== Elongator complex protein 3 (ELP3) in Sus scrofa ==

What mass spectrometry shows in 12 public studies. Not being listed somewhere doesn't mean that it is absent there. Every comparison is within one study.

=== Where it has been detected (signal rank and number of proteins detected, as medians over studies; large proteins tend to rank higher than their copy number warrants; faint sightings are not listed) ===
pituitary gland; #1600 of 6400 (1 study)
pancreatic ductal organoids; #2100 of 8300 (1 study)
pancreas; #1900 of 6500 (2 studies, 1800 to 2000)
liver; #2200 of 5600 (1 study)
kidney; #2100 of 3300 (1 study)
caudate nucleus; #2700 of 5100 (1 study)
cerebral cortex; #2800 of 4600 (1 study)
lung; #3200 of 6100 (1 study)
longissimus dorsi muscle; #3300 of 5100 (1 study)
left atrium; #3400 of 5200 (1 study)
anterior pituitary cells; #4200 of 6400 (1 study)

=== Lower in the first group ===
240 days vs 60 days of age, in backfat of Ningxiang barrow pigs: 1.3x (n=3)
6 months vs 0 months old, small-body Lijiang pigs, in longissimus dorsi muscle of small-body Lijiang pigs: 1.7x (n=3)